# PI 18:2_18:2

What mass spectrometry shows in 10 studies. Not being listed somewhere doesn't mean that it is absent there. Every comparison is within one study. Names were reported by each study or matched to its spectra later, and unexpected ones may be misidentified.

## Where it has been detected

liver (Mus musculus) — 2 studies
bulb (Allium sativum) — 1 study
skeletal muscle (Danio rerio) — 1 study
fruit (Fragaria x ananassa) — 1 study
whole body (Haemonchus contortus) — 1 study
tongue (Homo sapiens) — 1 study
leaf (Lactuca sativa) — 1 study
fruit (Malus domestica) — 1 study
heart (Mus musculus) — 1 study
spleen (Myotis lucifugus) — 1 study
spleen (Myotis lucifugus with Pseudogymnoascus destructans) — 1 study
white adipose tissue (Myotis lucifugus) — 1 study
leaf (Ocimum basilicum) — 1 study

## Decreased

lauric acid-rich diet vs normal chow, both with vehicle [plasma of female mice with experimental autoimmune encephalomyelitis]: 9× (n=9)
chronic 10% CCl4 vs olive oil control [liver of adult male mice]: 2.1× (n=6)